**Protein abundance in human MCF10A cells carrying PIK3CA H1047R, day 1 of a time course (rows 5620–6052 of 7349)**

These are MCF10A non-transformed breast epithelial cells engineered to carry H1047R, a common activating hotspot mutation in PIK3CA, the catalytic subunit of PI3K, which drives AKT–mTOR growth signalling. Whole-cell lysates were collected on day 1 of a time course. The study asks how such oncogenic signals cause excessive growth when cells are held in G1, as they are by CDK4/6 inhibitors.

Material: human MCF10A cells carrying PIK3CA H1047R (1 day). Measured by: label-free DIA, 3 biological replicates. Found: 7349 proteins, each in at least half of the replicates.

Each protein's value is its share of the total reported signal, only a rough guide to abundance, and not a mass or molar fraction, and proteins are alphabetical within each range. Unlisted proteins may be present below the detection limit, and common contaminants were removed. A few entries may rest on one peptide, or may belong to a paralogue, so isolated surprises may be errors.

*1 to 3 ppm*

| Gene | Protein |
| --- | --- |
| AADACL3 | Arylacetamide deacetylase-like 3 |
| ABCC10 | ATP-binding cassette sub-family C member 10 |
| ABL2 | Tyrosine-protein kinase ABL2 |
| ACP3 | Prostatic acid phosphatase |
| ACSS1 | Acetyl-coenzyme A synthetase 2-like, mitochondrial |
| ACTR8 | Actin-related protein 8 |
| ACYP2 | Acylphosphatase-2 |
| ADGRG6 | Adhesion G-protein coupled receptor G6 |
| ADO | 2-aminoethanethiol dioxygenase |
| AGFG2 | Arf-GAP domain and FG repeat-containing protein 2 |
| AIRIM | AFG2-interacting ribosome maturation factor |
| AKAP11 | A-kinase anchor protein 11 |
| AKT3 | RAC-gamma serine/threonine-protein kinase |
| ALG11 | GDP-Man:Man(3)GlcNAc(2)-PP-Dol alpha-1,2-mannosyltransferase |
| AMD1 | S-adenosylmethionine decarboxylase proenzyme |
| ANAPC15 | Anaphase-promoting complex subunit 15 |
| ANAPC16 | Anaphase-promoting complex subunit 16 |
| ANKRD27 | Ankyrin repeat domain-containing protein 27 |
| ANKRD39 | Ankyrin repeat domain-containing protein 39 |
| ANTXR2 | Anthrax toxin receptor 2 |
| ANXA9 | Annexin A9 |
| AP4S1 | AP-4 complex subunit sigma-1 |
| AP5B1 | AP-5 complex subunit beta-1 |
| APPL2 | DCC-interacting protein 13-beta |
| ATF7 | Cyclic AMP-dependent transcription factor ATF-7 |
| ATP6V0A4 | V-type proton ATPase 116 kDa subunit a 4 |
| ATP6V0D2 | V-type proton ATPase subunit d 2 |
| ATP8B1 | Phospholipid-transporting ATPase IC |
| AVEN | Cell death regulator Aven |
| B4GALT7 | Beta-1,4-galactosyltransferase 7 |
| B4GAT1 | Beta-1,4-glucuronyltransferase 1 |
| BCKDHB | 2-oxoisovalerate dehydrogenase subunit beta, mitochondrial |
| BCL2L12 | Bcl-2-like protein 12 |
| BICDL2 | BICD family-like cargo adapter 2 |
| BIN3 | Bridging integrator 3 |
| BLOC1S1 | Biogenesis of lysosome-related organelles complex 1 subunit 1 |
| BLOC1S4 | Biogenesis of lysosome-related organelles complex 1 subunit 4 |
| BLTP2 | Bridge-like lipid transfer protein family member 2 |
| BOLA3 | BolA-like protein 3 |
| BORCS6 | BLOC-1-related complex subunit 6 |
| BRD7 | Bromodomain-containing protein 7 |
| BTN2A1 | Butyrophilin subfamily 2 member A1 |
| BUD13 | BUD13 homolog |
| C1D | Nuclear nucleic acid-binding protein C1D |
| C1GALT1C1 | C1GALT1-specific chaperone 1 |
| C1orf52 | UPF0690 protein C1orf52 |
| C2CD2 | C2 domain-containing protein 2 |
| C2orf76 | UPF0538 protein C2orf76 |
| CACUL1 | CDK2-associated and cullin domain-containing protein 1 |
| CAMSAP1 | Calmodulin-regulated spectrin-associated protein 1 |
| CARD19 | Caspase recruitment domain-containing protein 19 |
| CARMIL2 | Capping protein, Arp2/3 and myosin-I linker protein 2 |
| CASKIN2 | Caskin-2 |
| CBLC | E3 ubiquitin-protein ligase CBL-C |
| CBLL1 | E3 ubiquitin-protein ligase Hakai |
| CCDC127 | Coiled-coil domain-containing protein 127 |
| CCDC30 | Coiled-coil domain-containing protein 30 |
| CCDC32 | Coiled-coil domain-containing protein 32 |
| CCDC59 | Thyroid transcription factor 1-associated protein 26 |
| CCDC88C | Protein Daple |
| CCDC90B | Coiled-coil domain-containing protein 90B, mitochondrial |
| CCL20 | C-C motif chemokine 20 |
| CDC37L1 | Hsp90 co-chaperone Cdc37-like 1 |
| CDC42EP5 | Cdc42 effector protein 5 |
| CDH13 | Cadherin-13 |
| CDK8 | Cyclin-dependent kinase 8 |
| CDKAL1 | Threonylcarbamoyladenosine tRNA methylthiotransferase |
| CDS1 | Phosphatidate cytidylyltransferase 1 |
| CENPB | Major centromere autoantigen B |
| CENPC | Centromere protein C |
| CFB | Complement factor B |
| CHCHD5 | Coiled-coil-helix-coiled-coil-helix domain-containing protein 5 |
| CHML | Rab proteins geranylgeranyltransferase component A 2 |
| CHPF2 | Chondroitin sulfate glucuronyltransferase |
| CHPT1 | Cholinephosphotransferase 1 |
| CLCA2 | Calcium-activated chloride channel regulator 2 |
| CLEC16A | Protein CLEC16A |
| CLIC6 | Chloride intracellular channel protein 6 |
| CLN3 | Battenin |
| CLN8 | Protein CLN8 |
| CLYBL | Citramalyl-CoA lyase, mitochondrial |
| CMTR2 | Cap-specific mRNA (nucleoside-2'-O-)-methyltransferase 2 |
| COX11 | Cytochrome c oxidase assembly protein COX11, mitochondrial |
| COX7B | Cytochrome c oxidase subunit 7B, mitochondrial |
| CPNE7 | Copine-7 |
| CRCP | DNA-directed RNA polymerase III subunit RPC9 |
| CRIPT | Cysteine-rich PDZ-binding protein |
| CRMP1 | Dihydropyrimidinase-related protein 1 |
| CTCF | Transcriptional repressor CTCF |
| CTDSP1 | Carboxy-terminal domain RNA polymerase II polypeptide A small phosphatase 1 |
| CTDSPL2 | CTD small phosphatase-like protein 2 |
| CTIF | CBP80/20-dependent translation initiation factor |
| DAAM1 | Disheveled-associated activator of morphogenesis 1 |
| DAP | Death-associated protein 1 |
| DAXX | Death domain-associated protein 6 |
| DCUN1D3 | DCN1-like protein 3 |
| DENND6A | Protein DENND6A |
| DHRS3 | Short-chain dehydrogenase/reductase 3 |
| DLG5 | Disks large homolog 5 |
| DLGAP5 | Disks large-associated protein 5 |
| DMXL2 | DmX-like protein 2 |
| DNTTIP1 | Deoxynucleotidyltransferase terminal-interacting protein 1 |
| DOLPP1 | Dolichyldiphosphatase 1 |
| DPH7 | Diphthine methyltransferase |
| DPM3 | Dolichol-phosphate mannosyltransferase subunit 3 |
| DTL | Denticleless protein homolog |
| DUSP9 | Dual specificity protein phosphatase 9 |
| E2F3 | Transcription factor E2F3 |
| EDRF1 | Erythroid differentiation-related factor 1 |
| EHMT2 | Histone-lysine N-methyltransferase EHMT2 |
| EIF4ENIF1 | Eukaryotic translation initiation factor 4E transporter |
| ELOVL7 | Very long chain fatty acid elongase 7 |
| ELP5 | Elongator complex protein 5 |
| ENPP4 | Bis(5'-adenosyl)-triphosphatase ENPP4 |
| ERCC4 | DNA repair endonuclease XPF |
| ERCC5 | DNA excision repair protein ERCC-5 |
| ESS2 | Splicing factor ESS-2 homolog |
| ETNK1 | Ethanolamine kinase 1 |
| EXO1 | Exonuclease 1 |
| EXT2 | Exostosin-2 |
| EXTL2 | Exostosin-like 2 |
| EYA3 | Protein phosphatase EYA3 |
| FADS3 | Fatty acid desaturase 3 |
| FAM169A | Soluble lamin-associated protein of 75 kDa |
| FAM210A | Protein FAM210A |
| FAM32A | Protein FAM32A |
| FAM3A | Protein FAM3A |
| FAM50B | Protein FAM50B |
| FAM89A | Protein FAM89A |
| FAP | Prolyl endopeptidase FAP |
| FBN2 | Fibrillin-2 |
| FBXL16 | F-box/LRR-repeat protein 16 |
| FBXL6 | F-box/LRR-repeat protein 6 |
| FBXL8 | F-box/LRR-repeat protein 8 |
| FBXO21 | F-box only protein 21 |
| FBXO30 | F-box only protein 30 |
| FBXO31 | F-box only protein 31 |
| FBXO44 | F-box only protein 44 |
| FBXW9 | F-box/WD repeat-containing protein 9 |
| FCF1 | rRNA-processing protein FCF1 homolog |
| FER | Tyrosine-protein kinase Fer |
| FHIP1A | FHF complex subunit HOOK-interacting protein 1A |
| FHIT | Bis(5'-adenosyl)-triphosphatase |
| FOXA1 | Hepatocyte nuclear factor 3-alpha |
| FOXO3 | Forkhead box protein O3 |
| FRA10AC1 | Protein FRA10AC1 |
| FRMD8 | FERM domain-containing protein 8 |
| FUNDC1 | FUN14 domain-containing protein 1 |
| GDF15 | Growth/differentiation factor 15 |
| GDPD3 | Lysophospholipase D GDPD3 |
| GFER | FAD-linked sulfhydryl oxidase ALR |
| GGA3 | ADP-ribosylation factor-binding protein GGA3 |
| GLUL | Glutamine synthetase |
| GMNN | Geminin |
| GNA12 | Guanine nucleotide-binding protein subunit alpha-12 |
| GNB1L | Guanine nucleotide-binding protein subunit beta-like protein 1 |
| GNB2 | Guanine nucleotide-binding protein G(I)/G(S)/G(T) subunit beta-2 |
| GNG5 | Guanine nucleotide-binding protein G(I)/G(S)/G(O) subunit gamma-5 |
| GORASP1 | Golgi reassembly-stacking protein 1 |
| GRAMD2B | GRAM domain-containing protein 2B |
| GSE1 | Genetic suppressor element 1 |
| GSTCD | Glutathione S-transferase C-terminal domain-containing protein |
| GSTM3 | Glutathione S-transferase Mu 3 |
| GTF2A2 | Transcription initiation factor IIA subunit 2 |
| H2AC4/H2AC25/H2AC6 | Histone H2A type 1-B/E |
| H3BN98 | 40S ribosomal protein S15a |
| H6PD | GDH/6PGL endoplasmic bifunctional protein |
| HAGHL | Hydroxyacylglutathione hydrolase-like protein |
| HAUS3 | HAUS augmin-like complex subunit 3 |
| HDAC6 | Protein deacetylase HDAC6 |
| HGFAC | Hepatocyte growth factor activator serine protease |
| HINT3 | Adenosine 5'-monophosphoramidase HINT3 |
| HPDL | 4-hydroxyphenylpyruvate dioxygenase-like protein |
| HSD17B8 | (3R)-3-hydroxyacyl-CoA dehydrogenase |
| HUS1 | Checkpoint protein HUS1 |
| HYCC1 | Hyccin |
| HYI | Putative hydroxypyruvate isomerase |
| IFI30 | Gamma-interferon-inducible lysosomal thiol reductase |
| IFT20 | Intraflagellar transport protein 20 homolog |
| IGSF8 | Immunoglobulin superfamily member 8 |
| INPP5K | Inositol polyphosphate 5-phosphatase K |
| IP6K1 | Inositol hexakisphosphate kinase 1 |
| IRS2 | Insulin receptor substrate 2 |
| ITM2B | Integral membrane protein 2B |
| KAT8 | Histone acetyltransferase KAT8 |
| KBTBD4 | Kelch repeat and BTB domain-containing protein 4 |
| KCTD1 | BTB/POZ domain-containing protein KCTD1 |
| KIAA0930 | Uncharacterized protein KIAA0930 |
| KIFC1 | Kinesin-like protein KIFC1 |
| KIRREL1 | Kin of IRRE-like protein 1 |
| KLF16 | Krueppel-like factor 16 |
| KLHL11 | Kelch-like protein 11 |
| KLHL18 | Kelch-like protein 18 |
| KLHL42 | Kelch-like protein 42 |
| KLHL9/KLHL13 | Kelch-like protein 9 |
| KMT2A | Histone-lysine N-methyltransferase 2A |
| KNSTRN | Small kinetochore-associated protein |
| LAMA4 | Laminin subunit alpha-4 |
| LAPTM4A | Lysosomal-associated transmembrane protein 4A |
| LARP1B | La-related protein 1B |
| LENG8 | Leukocyte receptor cluster member 8 |
| LMCD1 | LIM and cysteine-rich domains protein 1 |
| LRRC41 | Leucine-rich repeat-containing protein 41 |
| LY6K | Lymphocyte antigen 6K |
| LYRM1 | LYR motif-containing protein 1 |
| MAP3K6 | Mitogen-activated protein kinase kinase kinase 6 |
| MAPK12 | Mitogen-activated protein kinase 12 |
| MARF1 | Meiosis regulator and mRNA stability factor 1 |
| MCUB | Calcium uniporter regulatory subunit MCUb, mitochondrial |
| MCUR1 | Mitochondrial calcium uniporter regulator 1 |
| MDP1 | Magnesium-dependent phosphatase 1 |
| MED21 | Mediator of RNA polymerase II transcription subunit 21 |
| MED6 | Mediator of RNA polymerase II transcription subunit 6 |
| MEST | Mesoderm-specific transcript homolog protein |
| METTL2B | tRNA N(3)-cytidine methyltransferase METTL2B |
| MFGE8 | Lactadherin |
| MGAT5 | Alpha-1,6-mannosylglycoprotein 6-beta-N-acetylglucosaminyltransferase A |
| Mgu | Uroporphyrinogen-III synthase |
| MLH3 | DNA mismatch repair protein Mlh3 |
| MPP1 | 55 kDa erythrocyte membrane protein |
| MPP7 | MAGUK p55 subfamily member 7 |
| MRM1 | rRNA methyltransferase 1, mitochondrial |
| MRPS12 | Small ribosomal subunit protein uS12m |
| MRTFA | Myocardin-related transcription factor A |
| MT-ND2 | NADH-ubiquinone oxidoreductase chain 2 |
| MTFP1 | Mitochondrial fission process protein 1 |
| MTG2 | Mitochondrial ribosome-associated GTPase 2 |
| MTIF3 | Translation initiation factor IF-3, mitochondrial |
| MTRES1 | Mitochondrial transcription rescue factor 1 |
| MUL1 | Mitochondrial ubiquitin ligase activator of NFKB 1 |
| MXRA7 | Matrix-remodeling-associated protein 7 |
| MYC | Myc proto-oncogene protein |
| MYL6B | Myosin light chain 6B |
| MYO10 | Unconventional myosin-X |
| NAA16 | N-alpha-acetyltransferase 16, NatA auxiliary subunit |
| NAA40 | N-alpha-acetyltransferase 40 |
| NAA80 | N-alpha-acetyltransferase 80 |
| NABP2 | SOSS complex subunit B1 |
| NAT14 | Probable N-acetyltransferase 14 |
| NBEAL1 | Neurobeachin-like protein 1 |
| NCBP2AS2 | Protein NCBP2AS2 |
| NDRG2 | Protein NDRG2 |
| NEIL2 | Endonuclease 8-like 2 |
| NEK3 | Serine/threonine-protein kinase Nek3 |
| NEURL4 | Neuralized-like protein 4 |
| NGLY1 | Peptide-N(4)-(N-acetyl-beta-glucosaminyl)asparagine amidase |
| NISCH | Nischarin |
| NLRX1 | NLR family member X1 |
| NOCT | Nocturnin |
| NOMO1 | BOS complex subunit NOMO1 |
| NPDC1 | Neural proliferation differentiation and control protein 1 |
| NR2F2 | COUP transcription factor 2 |
| NRBP2 | Nuclear receptor-binding protein 2 |
| NSMCE2 | E3 SUMO-protein ligase NSE2 |
| NSMCE4A | Non-structural maintenance of chromosomes element 4 homolog A |
| NUF2 | Kinetochore protein Nuf2 |
| NUSAP1 | Nucleolar and spindle-associated protein 1 |
| OBSL1 | Obscurin-like protein 1 |
| OGFOD2 | 2-oxoglutarate and iron-dependent oxygenase domain-containing protein 2 |
| OSGEPL1 | tRNA N6-adenosine threonylcarbamoyltransferase, mitochondrial |
| OSMR | Oncostatin-M-specific receptor subunit beta |
| OSTM1 | Osteopetrosis-associated transmembrane protein 1 |
| PACC1 | Proton-activated chloride channel |
| PCIF1 | mRNA (2'-O-methyladenosine-N(6)-)-methyltransferase |
| PDE4D | 3',5'-cyclic-AMP phosphodiesterase 4D |
| PDGFRB | Platelet-derived growth factor receptor beta |
| PHLDA1 | Pleckstrin homology-like domain family A member 1 |
| PHRF1 | PHD and RING finger domain-containing protein 1 |
| PHYKPL | 5-phosphohydroxy-L-lysine phospho-lyase |
| PIK3CA | Phosphatidylinositol 4,5-bisphosphate 3-kinase catalytic subunit alpha isoform |
| PIP4K2B | Phosphatidylinositol 5-phosphate 4-kinase type-2 beta |
| PITPNC1 | Cytoplasmic phosphatidylinositol transfer protein 1 |
| PKHD1 | Fibrocystin |
| PLA2G15 | Lysosomal phospholipase A and acyltransferase |
| PLBD1 | Phospholipase B-like 1 |
| PLCB4 | 1-phosphatidylinositol 4,5-bisphosphate phosphodiesterase beta-4 |
| PLCD1 | 1-phosphatidylinositol 4,5-bisphosphate phosphodiesterase delta-1 |
| PLXNA3 | Plexin-A3 |
| PNMA3 | Paraneoplastic antigen Ma3 |
| POLG2 | DNA polymerase subunit gamma-2 |
| POLR2F | DNA-directed RNA polymerases I, II, and III subunit RPABC2 |
| POLR3K | DNA-directed RNA polymerase III subunit RPC10 |
| POMGNT1 | Protein O-linked-mannose beta-1,2-N-acetylglucosaminyltransferase 1 |
| POTEKP | Putative beta-actin-like protein 3 |
| PPDPF | Pancreatic progenitor cell differentiation and proliferation factor |
| PPP1R3D | Protein phosphatase 1 regulatory subunit 3D |
| PPP2R5B | Serine/threonine-protein phosphatase 2A 56 kDa regulatory subunit beta isoform |
| PPP3CC | Serine/threonine-protein phosphatase 2B catalytic subunit gamma isoform |
| PRAG1 | Inactive tyrosine-protein kinase PRAG1 |
| PRC1 | Protein regulator of cytokinesis 1 |
| PRDM10 | PR domain zinc finger protein 10 |
| PRKACG | cAMP-dependent protein kinase catalytic subunit gamma |
| PRXL2B | Prostamide/prostaglandin F synthase |
| PSMB10 | Proteasome subunit beta type-10 |
| PTEN | Phosphatidylinositol 3,4,5-trisphosphate 3-phosphatase and dual-specificity protein phosphatase PTEN |
| R3HCC1 | R3H and coiled-coil domain-containing protein 1 |
| R3HDM1 | R3H domain-containing protein 1 |
| RAB17 | Ras-related protein Rab-17 |
| RAB24 | Ras-related protein Rab-24 |
| RAB2B | Ras-related protein Rab-2B |
| RAB3A | Ras-related protein Rab-3A |
| RAD18 | E3 ubiquitin-protein ligase RAD18 |
| RAD51C | DNA repair protein RAD51 homolog 3 |
| RAI1 | Retinoic acid-induced protein 1 |
| RALGAPA2 | Ral GTPase-activating protein subunit alpha-2 |
| RALGPS2 | Ras-specific guanine nucleotide-releasing factor RalGPS2 |
| RANGRF | Ran guanine nucleotide release factor |
| RASEF | Ras and EF-hand domain-containing protein |
| RCCD1 | RCC1 domain-containing protein 1 |
| RDH10 | Retinol dehydrogenase 10 |
| REPIN1 | DNA-binding protein REPIN1 |
| RHBDD1 | Rhomboid-related protein 4 |
| RIT1 | GTP-binding protein Rit1 |
| RNASEH2C | Ribonuclease H2 subunit C |
| RNF126 | E3 ubiquitin-protein ligase RNF126 |
| ROBO1 | Roundabout homolog 1 |
| RUNX1 | Runt-related transcription factor 1 |
| RUSC1 | AP-4 complex accessory subunit RUSC1 |
| SC5D | Lathosterol oxidase |
| SCAP | Sterol regulatory element-binding protein cleavage-activating protein |
| SDHAF2 | Succinate dehydrogenase assembly factor 2, mitochondrial |
| SEMA4C | Semaphorin-4C |
| SEPHS2 | Selenide, water dikinase 2 |
| SERPINA3 | Alpha-1-antichymotrypsin |
| SERPING1 | Plasma protease C1 inhibitor |
| SESN2 | Sestrin-2 |
| SGK1 | Serine/threonine-protein kinase Sgk1 |
| SH3BP5L | SH3 domain-binding protein 5-like |
| SHROOM1 | Protein Shroom1 |
| SLC11A2 | Natural resistance-associated macrophage protein 2 |
| SLC16A2 | Monocarboxylate transporter 8 |
| SLC19A1 | Reduced folate transporter |
| SLC1A3 | Excitatory amino acid transporter 1 |
| SLC23A2 | Solute carrier family 23 member 2 |
| SLC25A46 | Mitochondrial outer membrane protein SLC25A46 |
| SLC27A2 | Long-chain fatty acid transport protein 2 |
| SLC30A9 | Proton-coupled zinc antiporter SLC30A9, mitochondrial |
| SNIP1 | Smad nuclear-interacting protein 1 |
| SNX16 | Sorting nexin-16 |
| SORL1 | Sortilin-related receptor |
| SORT1 | Sortilin |
| SP1 | Transcription factor Sp1 |
| SP110 | Sp110 nuclear body protein |
| SPATA20 | Spermatogenesis-associated protein 20 |
| SPEN | Msx2-interacting protein |
| SPPL2A | Signal peptide peptidase-like 2A |
| SPTBN4 | Spectrin beta chain, non-erythrocytic 4 |
| ST3GAL1 | CMP-N-acetylneuraminate-beta-galactosamide-alpha-2,3-sialyltransferase 1 |
| STAMBPL1 | AMSH-like protease |
| STEEP1 | STING ER exit protein |
| SUMO3 | Small ubiquitin-related modifier 3 |
| SYVN1 | E3 ubiquitin-protein ligase synoviolin |
| TAB3 | TGF-beta-activated kinase 1 and MAP3K7-binding protein 3 |
| TAF10 | Transcription initiation factor TFIID subunit 10 |
| TAF6L | TAF6-like RNA polymerase II p300/CBP-associated factor-associated factor 65 kDa subunit 6L |
| TAGLN3 | Transgelin-3 |
| TANK | TRAF family member-associated NF-kappa-B activator |
| TBC1D1 | TBC1 domain family member 1 |
| TBC1D22B | TBC1 domain family member 22B |
| TBPL1 | TATA box-binding protein-like 1 |
| TCEAL3 | Transcription elongation factor A protein-like 3 |
| TDP1 | Tyrosyl-DNA phosphodiesterase 1 |
| TDRD3 | Tudor domain-containing protein 3 |
| TENT4B | Terminal nucleotidyltransferase 4B |
| TGOLN2 | Trans-Golgi network integral membrane protein 2 |
| THAP12 | 52 kDa repressor of the inhibitor of the protein kinase |
| THBD | Thrombomodulin |
| TINAGL1 | Tubulointerstitial nephritis antigen-like |
| TK2 | Thymidine kinase 2, mitochondrial |
| TLE5 | TLE family member 5 |
| TMEM102 | Transmembrane protein 102 |
| TMEM126B | Complex I assembly factor TMEM126B, mitochondrial |
| TMEM179B | Transmembrane protein 179B |
| TMEM184C | Transmembrane protein 184C |
| TMEM209 | Transmembrane protein 209 |
| TMEM222 | Transmembrane protein 222 |
| TMEM223 | Transmembrane protein 223 |
| TMEM259 | Membralin |
| TNRC6B | Trinucleotide repeat-containing gene 6B protein |
| TOR2A | Torsin-2A |
| TRAF3IP2 | E3 ubiquitin ligase TRAF3IP2 |
| TRAF6 | TNF receptor-associated factor 6 |
| TRIAP1 | TP53-regulated inhibitor of apoptosis 1 |
| TRIM24 | Transcription intermediary factor 1-alpha |
| TRIM65 | E3 ubiquitin-protein ligase TRIM65 |
| TRIQK | Triple QxxK/R motif-containing protein |
| TRIT1 | tRNA dimethylallyltransferase |
| TRMU | Mitochondrial tRNA-specific 2-thiouridylase 1 |
| TRPS1 | Zinc finger transcription factor Trps1 |
| TSEN54 | tRNA-splicing endonuclease subunit Sen54 |
| TSPAN14 | Tetraspanin-14 |
| TSR2 | Pre-rRNA-processing protein TSR2 homolog |
| TTC17 | Tetratricopeptide repeat protein 17 |
| TTC39C | Tetratricopeptide repeat protein 39C |
| TTK | Dual specificity protein kinase TTK |
| TTYH3 | Protein tweety homolog 3 |
| TUFT1 | Tuftelin |
| TWSG1 | Twisted gastrulation protein homolog 1 |
| UBE2L6 | Ubiquitin/ISG15-conjugating enzyme E2 L6 |
| UBE3B | Ubiquitin-protein ligase E3B |
| UBL3 | Ubiquitin-like protein 3 |
| UBXN8 | UBX domain-containing protein 8 |
| UNC93B1 | Protein unc-93 homolog B1 |
| USP12/USP46 | Ubiquitin carboxyl-terminal hydrolase 12 |
| USP16 | Ubiquitin carboxyl-terminal hydrolase 16 |
| USP36 | Ubiquitin carboxyl-terminal hydrolase 36 |
| VASN | Vasorin |
| VEZT | Vezatin |
| VPS72 | Vacuolar protein sorting-associated protein 72 homolog |
| WDCP | WD repeat and coiled-coil-containing protein |
| WDR45 | WD repeat domain phosphoinositide-interacting protein 4 |
| WDR54 | WD repeat-containing protein 54 |
| XYLB | Xylulose kinase |
| XYLT2 | Xylosyltransferase 2 |
| YOD1 | Ubiquitin thioesterase OTU1 |
| ZBTB7A | Zinc finger and BTB domain-containing protein 7A |
| ZC3H8 | Zinc finger CCCH domain-containing protein 8 |
| ZCRB1 | Zinc finger CCHC-type and RNA-binding motif-containing protein 1 |
| ZDHHC21 | Palmitoyltransferase ZDHHC21 |
| ZFTRAF1 | Zinc finger TRAF-type-containing protein 1 |
| ZFYVE19 | Abscission/NoCut checkpoint regulator |
| ZFYVE26 | Zinc finger FYVE domain-containing protein 26 |
| ZKSCAN1 | Zinc finger protein with KRAB and SCAN domains 1 |
| ZMAT2 | Zinc finger matrin-type protein 2 |
| ZMIZ1 | Zinc finger MIZ domain-containing protein 1 |
| ZMYM1 | Zinc finger MYM-type protein 1 |
| ZMYND11 | Zinc finger MYND domain-containing protein 11 |
| ZNF281 | Zinc finger protein 281 |
| ZNF384 | Zinc finger protein 384 |
| ZNF609 | Zinc finger protein 609 |
| ZNF687 | Zinc finger protein 687 |
| ZNRF2 | E3 ubiquitin-protein ligase ZNRF2 |
| ZYG11B | Protein zyg-11 homolog B |